fkpB (FKBP-type 16 kDa peptidyl-prolyl cis-trans isomerase), Escherichia coli

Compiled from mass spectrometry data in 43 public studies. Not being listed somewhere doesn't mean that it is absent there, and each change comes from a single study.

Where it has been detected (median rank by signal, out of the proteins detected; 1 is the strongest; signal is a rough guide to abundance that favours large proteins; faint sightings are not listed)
- cultured cells (Escherichia coli with Escherichia phage hildybeyeler) [#840 of 2400 (1 study)]
- cultured cells [#830 of 1900 (33 studies, middle half 620 to 1100)]
- cultured cells (Escherichia coli with Escherichia virus T7) [#1200 of 2700 (1 study)]
- biofilm [#1100 of 2100 (2 studies, 1000 to 1200)]
- cultured cells (Escherichia coli with Piromyces finnis) [#1100 of 1600 (1 study)]

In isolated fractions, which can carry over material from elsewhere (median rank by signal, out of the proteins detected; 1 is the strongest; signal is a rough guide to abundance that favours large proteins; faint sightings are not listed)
- cultured cells, insoluble fraction [#560 of 2100 (1 study)]

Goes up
- editing-deficient IleRS vs wild-type IleRS, both with clpB deletion and no added amino acid [Escherichia coli K-12 cells]: 1.7x (n=4)
- editing-deficient IleRS vs wild-type IleRS, both with clpB deletion and valine added [Escherichia coli K-12 cells]: 2.2x (n=4)
- editing-deficient IleRS vs wild-type IleRS, both with clpB deletion and norvaline added [Escherichia coli K-12 cells]: 1.8x (n=4)
- hfq deletion vs wild type [Escherichia coli K-12 MG1655 cells grown in Gutnick minimal medium and nitrogen-starved for 24 h]: 1.6x (n=3)
- corramycin (0.125x MIC) vs DMSO [Escherichia coli ATCC 25922 cells grown in LB to early stationary phase]: 1.8x (n=4)

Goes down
- periplasmic hGH production (Hbp signal peptide) vs empty vector [Escherichia coli W3110 Δrha cells carrying a rhamnose-inducible expression vector, grown in LB]: 1.5x (n=3)
- periplasmic hGH production (OmpA signal peptide) vs empty vector [Escherichia coli W3110 Δrha cells carrying a rhamnose-inducible expression vector, grown in LB]: quantified only in empty vector (n=3)
- early stationary phase vs exponential phase [Escherichia coli K-12 DH5α cells grown in M9LB medium]: 1.4x (n=3)

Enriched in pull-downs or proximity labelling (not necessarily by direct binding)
- RpoC-3xFLAG pull-down vs no-FLAG control pull-down [anti-FLAG pull-downs from formaldehyde-crosslinked Escherichia coli MG1655 cultures]: 3.5x (n=3)